# RHTO_00058 Long-chain acyl-CoA synthetase, Rhodotorula toruloides [M7X6B9]

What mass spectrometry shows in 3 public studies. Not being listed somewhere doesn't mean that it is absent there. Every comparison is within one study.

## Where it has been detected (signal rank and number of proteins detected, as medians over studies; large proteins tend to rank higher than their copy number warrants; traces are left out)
- cultured cells  no. 700 of 2800 (3 studies, 560 to 940)

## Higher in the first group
- Rhodotorula toruloides cells grown on xylose in batch bioreactors; 120 h stationary phase vs 48 h exponential phase: 1.9-fold (n=3)
- Rhodotorula toruloides cells grown on xylose in batch bioreactors; 168 h late stationary phase vs 48 h exponential phase: 2.1-fold (n=3)